Neutral lipids and sphingolipids in the canine cancer cell line Yamane (positive-ion lipidomics)

Yamane cells, from a canine tumour cell line panel tested with ferroptosis-inducing perturbations, were grown untreated in serum-containing medium and harvested for lipid extraction. Positive-ion reversed-phase LC-MS covers cholesteryl esters, ceramides, hexosylceramides, sphingomyelins, di- and triacylglycerols, sterols and coenzyme Q10. Polyunsaturated lipids are the substrates of the lipid peroxidation that drives ferroptosis.

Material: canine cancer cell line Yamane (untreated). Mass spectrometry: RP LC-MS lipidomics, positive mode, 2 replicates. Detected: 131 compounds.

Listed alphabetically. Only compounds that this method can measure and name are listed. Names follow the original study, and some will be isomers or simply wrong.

{"metabolite": "CE 18:1", "detected in": "2/2"}
{"metabolite": "CE 18:2", "detected in": "2/2"}
{"metabolite": "CE 20:1", "detected in": "2/2"}
{"metabolite": "CE 20:2", "detected in": "2/2"}
{"metabolite": "CE 20:3", "detected in": "2/2"}
{"metabolite": "CE 20:4", "detected in": "2/2"}
{"metabolite": "CE 22:1", "detected in": "2/2"}
{"metabolite": "CE 22:2", "detected in": "2/2"}
{"metabolite": "CE 22:3", "detected in": "2/2"}
{"metabolite": "CE 22:5", "detected in": "2/2"}
{"metabolite": "CE 22:6", "detected in": "2/2"}
{"metabolite": "CE 24:1", "detected in": "2/2"}
{"metabolite": "Cer 18:0;O2/16:0", "detected in": "2/2"}
{"metabolite": "Cer 18:1;O/24:0", "detected in": "2/2"}
{"metabolite": "Cer 18:1;O/24:1", "detected in": "1/2"}
{"metabolite": "Cer 18:1;O2/14:0", "detected in": "2/2"}
{"metabolite": "Cer 18:1;O2/15:0", "detected in": "2/2"}
{"metabolite": "Cer 18:1;O2/16:0", "detected in": "2/2"}
{"metabolite": "Cer 18:1;O2/18:0", "detected in": "2/2"}
{"metabolite": "Cer 18:1;O2/20:0", "detected in": "1/2"}
{"metabolite": "Cer 18:1;O2/22:0", "detected in": "2/2"}
{"metabolite": "Cer 18:1;O2/24:0", "detected in": "2/2"}
{"metabolite": "Cer 18:1;O2/24:1", "detected in": "2/2"}
{"metabolite": "Cer 18:2;O2/16:0", "detected in": "2/2"}
{"metabolite": "Cer 18:2;O2/24:0", "detected in": "2/2"}
{"metabolite": "Coenzyme Q10", "detected in": "2/2"}
{"metabolite": "DG 14:0_16:0", "detected in": "2/2"}
{"metabolite": "DG 14:0_16:1", "detected in": "2/2"}
{"metabolite": "DG 16:0_16:0", "detected in": "2/2"}
{"metabolite": "DG 16:0_16:1", "detected in": "2/2"}
{"metabolite": "DG 16:0_17:1", "detected in": "2/2"}
{"metabolite": "DG 16:0_18:0", "detected in": "2/2"}
{"metabolite": "DG 16:0_18:1", "detected in": "2/2"}
{"metabolite": "DG 16:0_20:3", "detected in": "2/2"}
{"metabolite": "DG 16:0_20:4", "detected in": "2/2"}
{"metabolite": "DG 16:0_22:1", "detected in": "2/2"}
{"metabolite": "DG 16:0_24:1", "detected in": "2/2"}
{"metabolite": "DG 16:1_18:1", "detected in": "2/2"}
{"metabolite": "DG 16:1_21:0", "detected in": "2/2"}
{"metabolite": "DG 16:1_24:0", "detected in": "1/2"}
{"metabolite": "DG 17:2_18:0", "detected in": "2/2"}
{"metabolite": "DG 18:0_18:0", "detected in": "2/2"}
{"metabolite": "DG 18:0_18:1", "detected in": "2/2"}
{"metabolite": "DG 18:0_20:2", "detected in": "2/2"}
{"metabolite": "DG 18:0_20:4", "detected in": "2/2"}
{"metabolite": "DG 18:0_22:3 (tentative)", "detected in": "2/2"}
{"metabolite": "DG 18:0_22:4", "detected in": "2/2"}
{"metabolite": "DG 18:0_22:5", "detected in": "2/2"}
{"metabolite": "DG 18:1_18:1", "detected in": "2/2"}
{"metabolite": "DG 18:1_18:2", "detected in": "2/2"}
{"metabolite": "DG 18:1_19:1", "detected in": "2/2"}
{"metabolite": "DG 18:1_20:2", "detected in": "2/2"}
{"metabolite": "DG 18:1_20:4", "detected in": "2/2"}
{"metabolite": "DG 18:1_22:1", "detected in": "2/2"}
{"metabolite": "DG 18:1_22:2", "detected in": "2/2"}
{"metabolite": "DG 18:1_22:3 (tentative)", "detected in": "2/2"}
{"metabolite": "DG 18:1_22:4", "detected in": "2/2"}
{"metabolite": "DG 18:1_22:5", "detected in": "2/2"}
{"metabolite": "DG 18:1_22:6", "detected in": "2/2"}
{"metabolite": "DG 18:1_24:0", "detected in": "1/2"}
{"metabolite": "DG 18:1_24:1", "detected in": "2/2"}
{"metabolite": "DG 18:1_24:4", "detected in": "2/2"}
{"metabolite": "Hex2Cer 18:1;O2/16:0", "detected in": "2/2"}
{"metabolite": "Hex2Cer 18:1;O2/24:0", "detected in": "2/2"}
{"metabolite": "Hex2Cer 18:1;O2/24:1", "detected in": "2/2"}
{"metabolite": "HexCer 18:1;O2/16:0", "detected in": "2/2"}
{"metabolite": "SM 32:0;O2", "detected in": "2/2"}
{"metabolite": "SM 32:1;O2", "detected in": "2/2"}
{"metabolite": "SM 33:1;O2", "detected in": "2/2"}
{"metabolite": "SM 34:0;O2", "detected in": "2/2"}
{"metabolite": "SM 34:1;O2", "detected in": "2/2"}
{"metabolite": "SM 34:1;O3", "detected in": "2/2"}
{"metabolite": "SM 34:2;O2", "detected in": "2/2"}
{"metabolite": "SM 35:1;O2", "detected in": "2/2"}
{"metabolite": "SM 36:0;O2", "detected in": "2/2"}
{"metabolite": "SM 36:1;O2", "detected in": "2/2"}
{"metabolite": "SM 36:2;O2", "detected in": "2/2"}
{"metabolite": "SM 38:1;O2", "detected in": "2/2"}
{"metabolite": "SM 38:2;O2", "detected in": "2/2"}
{"metabolite": "SM 40:1;O2", "detected in": "2/2"}
{"metabolite": "SM 41:1;O2", "detected in": "2/2"}
{"metabolite": "SM 42:1;O2", "detected in": "2/2"}
{"metabolite": "SM 42:2;O2", "detected in": "2/2"}
{"metabolite": "SM 42:3;O2", "detected in": "2/2"}
{"metabolite": "SM 44:2;O2", "detected in": "2/2"}
{"metabolite": "ST 27:1;O", "detected in": "2/2"}
{"metabolite": "ST 27:2;O", "detected in": "2/2"}
{"metabolite": "TG 12:0_12:0_16:0", "detected in": "1/2"}
{"metabolite": "TG 12:0_14:0_16:0", "detected in": "1/2"}
{"metabolite": "TG 13:0_14:0_16:0", "detected in": "2/2"}
{"metabolite": "TG 14:0_14:0_16:0", "detected in": "2/2"}
{"metabolite": "TG 14:0_14:0_16:1", "detected in": "2/2"}
{"metabolite": "TG 14:0_15:0_16:0", "detected in": "2/2"}
{"metabolite": "TG 14:0_15:0_18:1", "detected in": "2/2"}
{"metabolite": "TG 14:0_15:0_18:4", "detected in": "2/2"}
{"metabolite": "TG 14:0_16:0_16:0", "detected in": "2/2"}
{"metabolite": "TG 14:0_16:0_16:1", "detected in": "2/2"}
{"metabolite": "TG 14:0_16:0_18:1", "detected in": "2/2"}
{"metabolite": "TG 14:0_16:1_17:1", "detected in": "2/2"}
{"metabolite": "TG 15:0_16:0_18:1", "detected in": "2/2"}
{"metabolite": "TG 15:0_16:1_18:1", "detected in": "2/2"}
{"metabolite": "TG 16:0_16:0_16:0", "detected in": "2/2"}
{"metabolite": "TG 16:0_16:0_18:0", "detected in": "2/2"}
{"metabolite": "TG 16:0_16:0_18:1", "detected in": "2/2"}
{"metabolite": "TG 16:0_17:0_18:0", "detected in": "2/2"}
{"metabolite": "TG 16:0_17:0_18:1", "detected in": "2/2"}
{"metabolite": "TG 16:0_17:1_18:1", "detected in": "2/2"}
{"metabolite": "TG 16:0_18:0_18:1", "detected in": "2/2"}
{"metabolite": "TG 16:0_18:1_18:1", "detected in": "2/2"}
{"metabolite": "TG 16:0_18:1_22:1", "detected in": "2/2"}
{"metabolite": "TG 16:0_18:1_24:1", "detected in": "2/2"}
{"metabolite": "TG 16:1_18:1_20:3", "detected in": "2/2"}
{"metabolite": "TG 16:1_18:1_24:1", "detected in": "2/2"}
{"metabolite": "TG 17:0_18:1_18:1", "detected in": "2/2"}
{"metabolite": "TG 17:1_18:1_20:2", "detected in": "2/2"}
{"metabolite": "TG 17:1_18:1_20:3", "detected in": "2/2"}
{"metabolite": "TG 17:1_18:1_22:1", "detected in": "2/2"}
{"metabolite": "TG 17:1_18:1_22:3 (tentative)", "detected in": "2/2"}
{"metabolite": "TG 18:0_18:1_18:1", "detected in": "2/2"}
{"metabolite": "TG 18:0_18:1_19:1", "detected in": "2/2"}
{"metabolite": "TG 18:0_18:1_20:3", "detected in": "2/2"}
{"metabolite": "TG 18:1_18:1_19:1", "detected in": "2/2"}
{"metabolite": "TG 18:1_18:1_20:1", "detected in": "2/2"}
{"metabolite": "TG 18:1_18:1_20:3", "detected in": "2/2"}
{"metabolite": "TG 18:1_18:1_22:2", "detected in": "2/2"}
{"metabolite": "TG 18:1_18:1_22:4", "detected in": "2/2"}
{"metabolite": "TG 18:1_18:1_22:5", "detected in": "2/2"}
{"metabolite": "TG 18:1_18:1_24:5 (tentative)", "detected in": "2/2"}
{"metabolite": "TG 18:1_18:2_24:1", "detected in": "2/2"}
{"metabolite": "TG 18:1_19:1_20:2", "detected in": "2/2"}
{"metabolite": "TG 18:1_20:1_22:3", "detected in": "2/2"}

Several cholesteryl esters and triacylglycerols carry long polyunsaturated chains, for example CE 22:5, CE 22:6, TG 18:1_18:1_22:4 and TG 18:1_18:1_22:5. A hydroxylated sphingomyelin (SM 34:1;O3) is also detected.